# LOC100283791 – Fiber protein Fb19 in Zea mays [B6TLW3]

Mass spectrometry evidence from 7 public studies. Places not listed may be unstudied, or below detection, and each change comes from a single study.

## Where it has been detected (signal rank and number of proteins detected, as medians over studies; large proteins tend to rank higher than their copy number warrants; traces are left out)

  root (Zea mays with Herbaspirillum seropedicae): #250 of 1000 (1 study)
  root: #350 of 1600 (2 studies, 100 to 590)
  leaf: #610 of 1500 (2 studies, 420 to 810)
  callus: #980 of 1400 (1 study)

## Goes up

  callus induced from immature embryo (one month) vs immature embryo — callus induced in culture from immature zygotic embryos of maize Tuxpeño VS-535 vs immature zygotic embryos of maize Tuxpeño VS-535 — quantified only in Callus from immature (n=3)
  drought (10 days) vs well-watered, in inbred B73 — RuBisCO-depleted leaf extracts of maize inbred B73 — 3.8-fold (n=3)